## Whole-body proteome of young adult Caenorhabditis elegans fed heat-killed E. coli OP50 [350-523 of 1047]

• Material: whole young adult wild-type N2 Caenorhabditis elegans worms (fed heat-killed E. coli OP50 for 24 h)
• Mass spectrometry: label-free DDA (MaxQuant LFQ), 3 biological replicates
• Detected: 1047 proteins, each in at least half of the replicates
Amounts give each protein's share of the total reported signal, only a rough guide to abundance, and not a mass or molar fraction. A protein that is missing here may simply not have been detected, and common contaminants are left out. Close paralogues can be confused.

{"Symbol": "rad-23", "Accession": "Q23451", "Description": "UV excision repair protein RAD23", "Abundance (ppm)": 580, "Found in": "2/3"}
{"Symbol": "ivd-1", "Accession": "G5EEH6", "Description": "Isovaleryl-CoA dehydrogenase, mitochondrial", "Abundance (ppm)": 580, "Found in": "3/3"}
{"Symbol": "cth-1", "Accession": "O45391", "Description": "cystathionine gamma-lyase", "Abundance (ppm)": 580, "Found in": "3/3"}
{"Symbol": "agxt-1", "Accession": "Q94055", "Description": "Serine--pyruvate aminotransferase", "Abundance (ppm)": 580, "Found in": "3/3"}
{"Symbol": "exc-15", "Accession": "Q22352", "Description": "NADP-dependent oxidoreductase domain-containing protein", "Abundance (ppm)": 580, "Found in": "2/3"}
{"Symbol": "acdh-1", "Accession": "H2KZG6", "Description": "Short/branched chain specific acyl-CoA dehydrogenase, mitochondrial", "Abundance (ppm)": 580, "Found in": "3/3"}
{"Symbol": "his-24", "Accession": "P10771", "Description": "Histone 24", "Abundance (ppm)": 580, "Found in": "2/3"}
{"Symbol": "msd-2", "Accession": "G5EEJ7", "Description": "MSP domain-containing protein", "Abundance (ppm)": 570, "Found in": "2/3"}
{"Symbol": "gmpr-1", "Accession": "O16294", "Description": "GMP reductase", "Abundance (ppm)": 560, "Found in": "3/3"}
{"Symbol": "ttx-7", "Accession": "Q19420", "Description": "Inositol monophosphatase ttx-7", "Abundance (ppm)": 560, "Found in": "3/3"}
{"Symbol": "cyn-5", "Accession": "P52013", "Description": "Peptidyl-prolyl cis-trans isomerase 5", "Abundance (ppm)": 560, "Found in": "2/3"}
{"Symbol": "srlf-7", "Accession": "Q18577", "Description": "SXP/RAL-2 family protein Ani s 5-like cation-binding domain-containing protein", "Abundance (ppm)": 560, "Found in": "3/3"}
{"Symbol": "hphd-1", "Accession": "Q9U2M4", "Description": "Hydroxyacid-oxoacid transhydrogenase, mitochondrial", "Abundance (ppm)": 550, "Found in": "3/3"}
{"Symbol": "oatr-1", "Accession": "Q18040", "Description": "Probable ornithine aminotransferase, mitochondrial", "Abundance (ppm)": 550, "Found in": "3/3"}
{"Symbol": "cct-7", "Accession": "Q9TZS5", "Description": "T-complex protein 1 subunit eta", "Abundance (ppm)": 550, "Found in": "3/3"}
{"Symbol": "clec-87", "Accession": "Q9XVS3", "Description": "C-type lectin domain-containing protein 87", "Abundance (ppm)": 550, "Found in": "3/3"}
{"Symbol": "CELE_Y69A2AR.18", "Accession": "Q95XJ0", "Description": "F-ATPase gamma subunit", "Abundance (ppm)": 550, "Found in": "3/3"}
{"Symbol": "cysl-1", "Accession": "Q93244", "Description": "Cysteine synthase 1", "Abundance (ppm)": 550, "Found in": "3/3"}
{"Symbol": "hsp-16.2/hsp-16.1", "Accession": "P06582", "Description": "Heat shock protein hsp-16.2", "Abundance (ppm)": 540, "Found in": "3/3"}
{"Symbol": "CELE_Y37E3.17", "Accession": "H2L0N9", "Description": "Dimethylglycine dehydrogenase, mitochondrial", "Abundance (ppm)": 540, "Found in": "3/3"}
{"Symbol": "cct-8", "Accession": "Q9N358", "Description": "T-complex protein 1 subunit theta", "Abundance (ppm)": 540, "Found in": "3/3"}
{"Symbol": "ttr-45", "Accession": "Q2EEM8", "Description": "Transthyretin-like family protein", "Abundance (ppm)": 540, "Found in": "3/3"}
{"Symbol": "vgln-1", "Accession": "Q17832", "Description": "K Homology domain-containing protein", "Abundance (ppm)": 540, "Found in": "3/3"}
{"Symbol": "dpt-1", "Accession": "Q9U3K7", "Description": "Dipeptidyl peptidase 3", "Abundance (ppm)": 540, "Found in": "3/3"}
{"Symbol": "CELE_T02D1.8", "Accession": "G5ECA7", "Description": "DUF4440 domain-containing protein", "Abundance (ppm)": 540, "Found in": "3/3"}
{"Symbol": "ttr-17", "Accession": "Q9XWL1", "Description": "Transthyretin-like family protein", "Abundance (ppm)": 530, "Found in": "3/3"}
{"Symbol": "hrg-11.3", "Accession": "G5ECR0", "Description": "C-type LECtin", "Abundance (ppm)": 530, "Found in": "3/3"}
{"Symbol": "men-1", "Accession": "Q9U296", "Description": "Malic enzyme", "Abundance (ppm)": 530, "Found in": "3/3"}
{"Symbol": "tsn-1", "Accession": "Q19328", "Description": "Staphylococcal nuclease domain-containing protein 1", "Abundance (ppm)": 530, "Found in": "3/3"}
{"Symbol": "txdc-17", "Accession": "Q9BL27", "Description": "Thioredoxin domain-containing protein 17", "Abundance (ppm)": 530, "Found in": "3/3"}
{"Symbol": "prmt-1", "Accession": "Q9U2X0", "Description": "Protein arginine N-methyltransferase 1", "Abundance (ppm)": 520, "Found in": "3/3"}
{"Symbol": "rpn-13", "Accession": "Q09289", "Description": "Proteasomal ubiquitin receptor ADRM1 homolog", "Abundance (ppm)": 520, "Found in": "2/3"}
{"Symbol": "hrg-11.2", "Accession": "Q19853", "Description": "C-type LECtin", "Abundance (ppm)": 520, "Found in": "3/3"}
{"Symbol": "d1054.10", "Accession": "Q18943", "Description": "DUF1525 domain-containing protein", "Abundance (ppm)": 520, "Found in": "3/3"}
{"Symbol": "glb-1", "Accession": "P30627", "Description": "Globin-like protein", "Abundance (ppm)": 520, "Found in": "3/3"}
{"Symbol": "cap-2", "Accession": "P34686", "Description": "F-actin-capping protein subunit beta", "Abundance (ppm)": 510, "Found in": "3/3"}
{"Symbol": "spig-15", "Accession": "O17685", "Description": "Acyl carrier protein", "Abundance (ppm)": 500, "Found in": "3/3"}
{"Symbol": "F33H2.3", "Accession": "O62220", "Description": "Acidic leucine-rich nuclear phosphoprotein 32-related protein 1", "Abundance (ppm)": 500, "Found in": "2/3"}
{"Symbol": "wars-1", "Accession": "G5EDY2", "Description": "Tryptophan--tRNA ligase, cytoplasmic", "Abundance (ppm)": 500, "Found in": "3/3"}
{"Symbol": "gyg-1", "Accession": "H2KYQ5", "Description": "Glycogenin-1", "Abundance (ppm)": 500, "Found in": "2/3"}
{"Symbol": "hgo-1", "Accession": "Q9Y041", "Description": "Homogentisate 1,2-dioxygenase", "Abundance (ppm)": 500, "Found in": "3/3"}
{"Symbol": "rpt-4", "Accession": "O17071", "Description": "Probable 26S proteasome regulatory subunit 10B", "Abundance (ppm)": 500, "Found in": "3/3"}
{"Symbol": "F27D4.1", "Accession": "Q93615", "Description": "Probable electron transfer flavoprotein subunit alpha, mitochondrial", "Abundance (ppm)": 500, "Found in": "2/3"}
{"Symbol": "rpl-19", "Accession": "O02639", "Description": "Large ribosomal subunit protein eL19", "Abundance (ppm)": 500, "Found in": "2/3"}
{"Symbol": "CELE_T03F1.11", "Accession": "P91423", "Description": "EF-hand domain-containing protein", "Abundance (ppm)": 490, "Found in": "2/3"}
{"Symbol": "hprt-1", "Accession": "Q9NF11", "Description": "Hypoxanthine phosphoribosyltransferase", "Abundance (ppm)": 490, "Found in": "3/3"}
{"Symbol": "pbs-5", "Accession": "Q9XUV0", "Description": "Proteasome subunit pbs-5", "Abundance (ppm)": 490, "Found in": "3/3"}
{"Symbol": "sars-1", "Accession": "Q18678", "Description": "Probable serine--tRNA ligase, cytoplasmic", "Abundance (ppm)": 490, "Found in": "3/3"}
{"Symbol": "twf-2", "Accession": "Q20173", "Description": "Twinfilin", "Abundance (ppm)": 480, "Found in": "3/3"}
{"Symbol": "cpn-4", "Accession": "O44727", "Description": "Calponin-homology (CH) domain-containing protein", "Abundance (ppm)": 480, "Found in": "3/3"}
{"Symbol": "alh-6", "Accession": "G5EC31", "Description": "Multifunctional fusion protein", "Abundance (ppm)": 480, "Found in": "3/3"}
{"Symbol": "hrpr-1", "Accession": "Q9NLD1", "Description": "RRM domain-containing protein", "Abundance (ppm)": 480, "Found in": "3/3"}
{"Symbol": "rpl-8", "Accession": "Q9XVF7", "Description": "Large ribosomal subunit protein uL2", "Abundance (ppm)": 480, "Found in": "2/3"}
{"Symbol": "K12H4.7", "Accession": "P34528", "Description": "Putative serine protease K12H4.7", "Abundance (ppm)": 480, "Found in": "3/3"}
{"Symbol": "C36A4.4", "Accession": "Q18493", "Description": "Probable UDP-N-acetylglucosamine pyrophosphorylase", "Abundance (ppm)": 480, "Found in": "3/3"}
{"Symbol": "asp-2", "Accession": "Q86NE0", "Description": "Peptidase A1 domain-containing protein", "Abundance (ppm)": 480, "Found in": "3/3"}
{"Symbol": "rmd-2", "Accession": "B2D6P1", "Description": "TPR_REGION domain-containing protein", "Abundance (ppm)": 470, "Found in": "3/3"}
{"Symbol": "CELE_F44E7.4", "Accession": "Q8IA89", "Description": "Insulin-degrading enzyme", "Abundance (ppm)": 470, "Found in": "3/3"}
{"Symbol": "nol-58", "Accession": "O45012", "Description": "Nop domain-containing protein", "Abundance (ppm)": 470, "Found in": "3/3"}
{"Symbol": "vha-16", "Accession": "Q95YD5", "Description": "V-type proton ATPase subunit", "Abundance (ppm)": 470, "Found in": "3/3"}
{"Symbol": "dhs-6", "Accession": "Q09979", "Description": "Hydroxysteroid dehydrogenase-like protein 2", "Abundance (ppm)": 470, "Found in": "3/3"}
{"Symbol": "snr-6", "Accession": "Q9XTU6", "Description": "Probable small nuclear ribonucleoprotein E", "Abundance (ppm)": 470, "Found in": "2/3"}
{"Symbol": "gars-1", "Accession": "Q10039", "Description": "Glycine--tRNA ligase", "Abundance (ppm)": 470, "Found in": "3/3"}
{"Symbol": "rml-3", "Accession": "Q17993", "Description": "dTDP-4-dehydrorhamnose 3,5-epimerase", "Abundance (ppm)": 470, "Found in": "3/3"}
{"Symbol": "unc-108", "Accession": "O01577", "Description": "Ras-related protein Rab-2", "Abundance (ppm)": 470, "Found in": "3/3"}
{"Symbol": "acdh-10", "Accession": "Q22347", "Description": "Probable medium-chain specific acyl-CoA dehydrogenase 10, mitochondrial", "Abundance (ppm)": 460, "Found in": "2/3"}
{"Symbol": "nspg-14", "Accession": "Q95Y29", "Description": "DUF19 domain-containing protein", "Abundance (ppm)": 460, "Found in": "3/3"}
{"Symbol": "gsp-1", "Accession": "Q27497", "Description": "Serine/threonine-protein phosphatase PP1-alpha", "Abundance (ppm)": 460, "Found in": "3/3"}
{"Symbol": "pdhb-1", "Accession": "O44451", "Description": "Pyruvate dehydrogenase E1 component subunit beta, mitochondrial", "Abundance (ppm)": 460, "Found in": "3/3"}
{"Symbol": "copb-2", "Accession": "Q20168", "Description": "Probable coatomer subunit beta'", "Abundance (ppm)": 460, "Found in": "3/3"}
{"Symbol": "ldh-1", "Accession": "Q27888", "Description": "L-lactate dehydrogenase", "Abundance (ppm)": 460, "Found in": "3/3"}
{"Symbol": "clp-1", "Accession": "P34308", "Description": "Calpain clp-1", "Abundance (ppm)": 450, "Found in": "3/3"}
{"Symbol": "sup-46", "Accession": "Q9XVS2", "Description": "RRM domain-containing protein", "Abundance (ppm)": 450, "Found in": "2/3"}
{"Symbol": "rps-14", "Accession": "P48150", "Description": "Small ribosomal subunit protein uS11", "Abundance (ppm)": 450, "Found in": "3/3"}
{"Symbol": "goa-1", "Accession": "P51875", "Description": "Guanine nucleotide-binding protein G(o) subunit alpha", "Abundance (ppm)": 450, "Found in": "3/3"}
{"Symbol": "CELE_K12C11.1", "Accession": "O44995", "Description": "Xaa-Pro dipeptidase", "Abundance (ppm)": 450, "Found in": "3/3"}
{"Symbol": "unc-70", "Accession": "G5EG85", "Description": "Spectrin beta chain", "Abundance (ppm)": 440, "Found in": "3/3"}
{"Symbol": "mdh-2", "Accession": "O02640", "Description": "Malate dehydrogenase, mitochondrial", "Abundance (ppm)": 440, "Found in": "2/3"}
{"Symbol": "CELE_R04F11.2", "Accession": "Q21732", "Description": "ATP synthase F(0) complex subunit e, mitochondrial", "Abundance (ppm)": 440, "Found in": "3/3"}
{"Symbol": "prps-1", "Accession": "Q95QB6", "Description": "ribose-phosphate diphosphokinase", "Abundance (ppm)": 440, "Found in": "3/3"}
{"Symbol": "fkb-1", "Accession": "Q20107", "Description": "Peptidyl-prolyl cis-trans isomerase", "Abundance (ppm)": 440, "Found in": "3/3"}
{"Symbol": "cct-6", "Accession": "P46550", "Description": "T-complex protein 1 subunit zeta", "Abundance (ppm)": 440, "Found in": "3/3"}
{"Symbol": "erm-1", "Accession": "G5EES2", "Description": "Moesin/ezrin/radixin homolog 1", "Abundance (ppm)": 440, "Found in": "3/3"}
{"Symbol": "myo-2", "Accession": "P12845", "Description": "Myosin-2", "Abundance (ppm)": 440, "Found in": "3/3"}
{"Symbol": "let-92", "Accession": "G5EGK8", "Description": "Serine/threonine-protein phosphatase 2A catalytic subunit", "Abundance (ppm)": 440, "Found in": "3/3"}
{"Symbol": "CELE_F33D11.10", "Accession": "O44781", "Description": "RNA helicase", "Abundance (ppm)": 440, "Found in": "3/3"}
{"Symbol": "rps-21", "Accession": "P49197", "Description": "Small ribosomal subunit protein eS21", "Abundance (ppm)": 440, "Found in": "2/3"}
{"Symbol": "ucr-2.1", "Accession": "G5ED31", "Description": "Peptidase_M16 domain-containing protein", "Abundance (ppm)": 430, "Found in": "3/3"}
{"Symbol": "rpn-5", "Accession": "Q19324", "Description": "PCI domain-containing protein", "Abundance (ppm)": 430, "Found in": "3/3"}
{"Symbol": "rpia-1", "Accession": "P41994", "Description": "Probable-ribose 5-phosphate isomerase", "Abundance (ppm)": 430, "Found in": "3/3"}
{"Symbol": "gst-36", "Accession": "Q09607", "Description": "Probable glutathione S-transferase gst-36", "Abundance (ppm)": 430, "Found in": "3/3"}
{"Symbol": "Y57G11C.3", "Accession": "O18229", "Description": "Putative 6-phosphogluconolactonase", "Abundance (ppm)": 420, "Found in": "3/3"}
{"Symbol": "rpl-18", "Accession": "O45946", "Description": "Large ribosomal subunit protein eL18", "Abundance (ppm)": 420, "Found in": "2/3"}
{"Symbol": "CELE_Y47G6A.22", "Accession": "Q8MXS8", "Description": "DeHydrogenases, Short chain", "Abundance (ppm)": 420, "Found in": "3/3"}
{"Symbol": "alh-5", "Accession": "O44555", "Description": "Aldehyde dehydrogenase", "Abundance (ppm)": 420, "Found in": "3/3"}
{"Symbol": "ech-7", "Accession": "Q9NEZ8", "Description": "Probable enoyl-CoA hydratase, mitochondrial", "Abundance (ppm)": 420, "Found in": "3/3"}
{"Symbol": "nasp-2", "Accession": "O17687", "Description": "Tetratricopeptide SHNi-TPR domain-containing protein", "Abundance (ppm)": 410, "Found in": "3/3"}
{"Symbol": "ppm-2", "Accession": "P49596", "Description": "Probable protein phosphatase 2C T23F11.1", "Abundance (ppm)": 410, "Found in": "3/3"}
{"Symbol": "ttr-41", "Accession": "Q86NH9", "Description": "Transthyretin-like family protein", "Abundance (ppm)": 410, "Found in": "3/3"}
{"Symbol": "ZK1307.1", "Accession": "Q09359", "Description": "Uncharacterized protein ZK1307.1", "Abundance (ppm)": 410, "Found in": "3/3"}
{"Symbol": "C39D10.7", "Accession": "Q18529", "Description": "Chitin-binding type-2 domain-containing protein", "Abundance (ppm)": 410, "Found in": "3/3"}
{"Symbol": "gmap-1", "Accession": "G5ECE7", "Description": "GM2 Activator Protein family member", "Abundance (ppm)": 410, "Found in": "3/3"}
{"Symbol": "ard-1", "Accession": "Q19102", "Description": "3-hydroxyacyl-CoA dehydrogenase type-2", "Abundance (ppm)": 410, "Found in": "3/3"}
{"Symbol": "ttr-48", "Accession": "Q23378", "Description": "Transthyretin-like family protein", "Abundance (ppm)": 410, "Found in": "2/3"}
{"Symbol": "adah-1", "Accession": "Q86NI2", "Description": "adenosine deaminase", "Abundance (ppm)": 410, "Found in": "3/3"}
{"Symbol": "dpf-5", "Accession": "Q9TYX1", "Description": "acylaminoacyl-peptidase", "Abundance (ppm)": 410, "Found in": "3/3"}
{"Symbol": "ipgm-1", "Accession": "G5EFZ1", "Description": "2,3-bisphosphoglycerate-independent phosphoglycerate mutase", "Abundance (ppm)": 410, "Found in": "3/3"}
{"Symbol": "ttr-15", "Accession": "Q22288", "Description": "Transthyretin-like protein 15", "Abundance (ppm)": 410, "Found in": "3/3"}
{"Symbol": "maph-1.1", "Accession": "P91859", "Description": "Microtubule-associated protein homolog maph-1.1", "Abundance (ppm)": 400, "Found in": "3/3"}
{"Symbol": "C29F7.2", "Accession": "O17621", "Description": "CHK kinase-like domain-containing protein", "Abundance (ppm)": 400, "Found in": "3/3"}
{"Symbol": "ttn-1", "Accession": "G4SLH0", "Description": "Titin homolog", "Abundance (ppm)": 400, "Found in": "2/3"}
{"Symbol": "rpl-30", "Accession": "I2HAJ2", "Description": "Large ribosomal subunit protein eL30", "Abundance (ppm)": 400, "Found in": "3/3"}
{"Symbol": "K02D10.1", "Accession": "P34492", "Description": "Putative NipSnap protein K02D10.1", "Abundance (ppm)": 400, "Found in": "3/3"}
{"Symbol": "rml-1", "Accession": "Q69Z13", "Description": "UTP--glucose-1-phosphate uridylyltransferase", "Abundance (ppm)": 400, "Found in": "3/3"}
{"Symbol": "pbs-2", "Accession": "O62102", "Description": "Proteasome subunit beta type", "Abundance (ppm)": 400, "Found in": "3/3"}
{"Symbol": "spp-3", "Accession": "Q22336", "Description": "Saposin B-type domain-containing protein", "Abundance (ppm)": 400, "Found in": "3/3"}
{"Symbol": "fln-1", "Accession": "U4PBJ9", "Description": "Calponin-homology (CH) domain-containing protein", "Abundance (ppm)": 400, "Found in": "3/3"}
{"Symbol": "idhg-1", "Accession": "Q20049", "Description": "Isocitrate dehydrogenase", "Abundance (ppm)": 400, "Found in": "3/3"}
{"Symbol": "rpl-18A", "Accession": "O44480", "Description": "Large ribosomal subunit protein eL20", "Abundance (ppm)": 400, "Found in": "3/3"}
{"Symbol": "lbp-7", "Accession": "O02323", "Description": "Fatty acid-binding protein homolog 7", "Abundance (ppm)": 400, "Found in": "3/3"}
{"Symbol": "kdp-1", "Accession": "Q95PZ1", "Description": "KASH (Klarsicht/ANC-1/Syne Homology) Domain Protein", "Abundance (ppm)": 390, "Found in": "3/3"}
{"Symbol": "CELE_F55B11.2", "Accession": "O17891", "Description": "DUF19 domain-containing protein", "Abundance (ppm)": 390, "Found in": "3/3"}
{"Symbol": "skr-3", "Accession": "G5EE67", "Description": "Skp1-related protein", "Abundance (ppm)": 390, "Found in": "3/3"}
{"Symbol": "CELE_E04F6.9", "Accession": "Q19064", "Description": "Periplasmic protein", "Abundance (ppm)": 390, "Found in": "3/3"}
{"Symbol": "ppm-1.A", "Accession": "Q19775", "Description": "Protein phosphatase ppm-1.A", "Abundance (ppm)": 390, "Found in": "2/3"}
{"Symbol": "dig-1", "Accession": "Q09165", "Description": "Mesocentin", "Abundance (ppm)": 390, "Found in": "3/3"}
{"Symbol": "mec-12", "Accession": "P91910", "Description": "Tubulin alpha-3 chain", "Abundance (ppm)": 390, "Found in": "3/3"}
{"Symbol": "CELE_Y48G10A.1", "Accession": "G5EF86", "Description": "S-formylglutathione hydrolase", "Abundance (ppm)": 390, "Found in": "3/3"}
{"Symbol": "prp-8", "Accession": "P34369", "Description": "Pre-mRNA-splicing factor 8 homolog", "Abundance (ppm)": 390, "Found in": "3/3"}
{"Symbol": "C24B5.4", "Accession": "Q3Y402", "Description": "DUF1907 domain-containing protein", "Abundance (ppm)": 390, "Found in": "2/3"}
{"Symbol": "gsk-3", "Accession": "Q9U2Q9", "Description": "Glycogen synthase kinase-3", "Abundance (ppm)": 380, "Found in": "3/3"}
{"Symbol": "lec-3", "Accession": "Q09581", "Description": "32 kDa beta-galactoside-binding lectin lec-3", "Abundance (ppm)": 380, "Found in": "3/3"}
{"Symbol": "C15H9.9", "Accession": "Q18032", "Description": "Protein sleepless", "Abundance (ppm)": 380, "Found in": "3/3"}
{"Symbol": "tnc-2", "Accession": "Q09665", "Description": "Troponin C, isoform 2", "Abundance (ppm)": 380, "Found in": "2/3"}
{"Symbol": "gpb-1", "Accession": "P17343", "Description": "Guanine nucleotide-binding protein subunit beta-1", "Abundance (ppm)": 380, "Found in": "3/3"}
{"Symbol": "cct-3", "Accession": "Q9N4J8", "Description": "T-complex protein 1 subunit gamma", "Abundance (ppm)": 380, "Found in": "3/3"}
{"Symbol": "F26H9.5", "Accession": "P91856", "Description": "Probable phosphoserine aminotransferase", "Abundance (ppm)": 380, "Found in": "3/3"}
{"Symbol": "CELE_F55B11.3", "Accession": "O17893", "Description": "DUF19 domain-containing protein", "Abundance (ppm)": 380, "Found in": "3/3"}
{"Symbol": "cyc-1", "Accession": "Q18853", "Description": "Cytochrome c domain-containing protein", "Abundance (ppm)": 370, "Found in": "3/3"}
{"Symbol": "glp-4", "Accession": "Q9U1Q4", "Description": "Valine--tRNA ligase", "Abundance (ppm)": 370, "Found in": "3/3"}
{"Symbol": "hacd-1", "Accession": "O44608", "Description": "3-hydroxyacyl-CoA dehydrogenase", "Abundance (ppm)": 370, "Found in": "3/3"}
{"Symbol": "lsm-7", "Accession": "Q23543", "Description": "U6 snRNA-associated Sm-like protein LSm7", "Abundance (ppm)": 370, "Found in": "3/3"}
{"Symbol": "lsm-5", "Accession": "O18694", "Description": "U6 snRNA-associated Sm-like protein LSm5", "Abundance (ppm)": 370, "Found in": "2/3"}
{"Symbol": "myo-1", "Accession": "P02567", "Description": "Myosin-1", "Abundance (ppm)": 370, "Found in": "3/3"}
{"Symbol": "nkb-3", "Accession": "Q9XUY5", "Description": "Probable sodium/potassium-transporting ATPase subunit beta-3", "Abundance (ppm)": 360, "Found in": "3/3"}
{"Symbol": "idhb-1", "Accession": "Q93353", "Description": "Probable isocitrate dehydrogenase [NAD] subunit beta, mitochondrial", "Abundance (ppm)": 360, "Found in": "3/3"}
{"Symbol": "pfk-1.1", "Accession": "Q9TZL8", "Description": "ATP-dependent 6-phosphofructokinase 1", "Abundance (ppm)": 360, "Found in": "3/3"}
{"Symbol": "hadb-1", "Accession": "P34255", "Description": "Probable 3-ketoacyl-CoA thiolase", "Abundance (ppm)": 360, "Found in": "3/3"}
{"Symbol": "vha-19", "Accession": "Q9TYW1", "Description": "V-type proton ATPase subunit S1", "Abundance (ppm)": 360, "Found in": "3/3"}
{"Symbol": "rpl-7A", "Accession": "Q966C6", "Description": "Large ribosomal subunit protein eL8", "Abundance (ppm)": 360, "Found in": "2/3"}
{"Symbol": "ctsa-2", "Accession": "Q94269", "Description": "Carboxypeptidase", "Abundance (ppm)": 360, "Found in": "3/3"}
{"Symbol": "hach-1", "Accession": "Q8MNT7", "Description": "3-hydroxyisobutyryl-CoA hydrolase, mitochondrial", "Abundance (ppm)": 360, "Found in": "3/3"}
{"Symbol": "pah-1", "Accession": "P90925", "Description": "Phenylalanine-4-hydroxylase", "Abundance (ppm)": 360, "Found in": "3/3"}
{"Symbol": "cey-4", "Accession": "G5EDV3", "Description": "CSD domain-containing protein", "Abundance (ppm)": 350, "Found in": "3/3"}
{"Symbol": "ears-1", "Accession": "Q23315", "Description": "glutamate--tRNA ligase", "Abundance (ppm)": 350, "Found in": "3/3"}
{"Symbol": "ule-3", "Accession": "Q18947", "Description": "Uterine Lumin Expressed/locailized", "Abundance (ppm)": 350, "Found in": "3/3"}
{"Symbol": "arx-7", "Accession": "O61861", "Description": "Actin-related protein 2/3 complex subunit 5", "Abundance (ppm)": 350, "Found in": "3/3"}
{"Symbol": "arp-1", "Accession": "Q9NA98", "Description": "Actin", "Abundance (ppm)": 350, "Found in": "3/3"}
{"Symbol": "cars-1", "Accession": "A0A061ACL3", "Description": "Cysteine--tRNA ligase, cytoplasmic", "Abundance (ppm)": 350, "Found in": "3/3"}
{"Symbol": "upp-1", "Accession": "Q23588", "Description": "Uridine and thymidine phosphorylase", "Abundance (ppm)": 350, "Found in": "3/3"}
{"Symbol": "his-39", "Accession": "Q22979", "Description": "Histone H2A/H2B/H3 domain-containing protein", "Abundance (ppm)": 350, "Found in": "3/3"}
{"Symbol": "F37H8.5", "Accession": "O17861", "Description": "GILT-like protein F37H8.5", "Abundance (ppm)": 350, "Found in": "3/3"}
{"Symbol": "tpp-2", "Accession": "Q09541", "Description": "Tripeptidyl-peptidase 2", "Abundance (ppm)": 350, "Found in": "3/3"}
{"Symbol": "F38B2.4", "Accession": "Q20140", "Description": "Adenylate kinase isoenzyme 1", "Abundance (ppm)": 350, "Found in": "3/3"}
{"Symbol": "rpn-7", "Accession": "Q20585", "Description": "26S proteasome non-ATPase regulatory subunit 6", "Abundance (ppm)": 340, "Found in": "2/3"}
{"Symbol": "mtch-1", "Accession": "H2KYJ5", "Description": "Mitochondrial carrier", "Abundance (ppm)": 340, "Found in": "3/3"}
{"Symbol": "lam-1", "Accession": "O44565", "Description": "Laminin subunit beta-1", "Abundance (ppm)": 340, "Found in": "3/3"}
{"Symbol": "cbs-1", "Accession": "G5EFH8", "Description": "Cystathionine beta-synthase cbs-1", "Abundance (ppm)": 340, "Found in": "3/3"}
{"Symbol": "eif-3.D", "Accession": "P30642", "Description": "Eukaryotic translation initiation factor 3 subunit D", "Abundance (ppm)": 340, "Found in": "2/3"}
{"Symbol": "lam-2", "Accession": "Q18823", "Description": "Laminin-like protein lam-2", "Abundance (ppm)": 340, "Found in": "3/3"}
{"Symbol": "irg-7", "Accession": "A0A131MBU3", "Description": "Protein irg-7", "Abundance (ppm)": 340, "Found in": "3/3"}
{"Symbol": "gst-10", "Accession": "Q9N4X8", "Description": "Glutathione S-transferase P 10", "Abundance (ppm)": 340, "Found in": "3/3"}
{"Symbol": "CELE_T09B4.8", "Accession": "O02158", "Description": "Alanine--glyoxylate aminotransferase 2, mitochondrial", "Abundance (ppm)": 340, "Found in": "3/3"}
{"Symbol": "prp-19", "Accession": "Q10051", "Description": "Pre-mRNA-processing factor 19", "Abundance (ppm)": 340, "Found in": "3/3"}